Ser-Phe

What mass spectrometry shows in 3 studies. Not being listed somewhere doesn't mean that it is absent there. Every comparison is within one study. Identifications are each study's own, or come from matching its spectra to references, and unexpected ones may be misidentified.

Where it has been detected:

- blood serum (Homo sapiens); 2 studies
- cultured cells (Eggerthella lenta); 1 study
- cultured cells (Fusobacterium nucleatum); 1 study

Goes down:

- 48 h vs 6 h of growth in CHG-R medium — anaerobic liquid cultures of Eggerthella lenta (cells and medium) — 1.9× (n=3)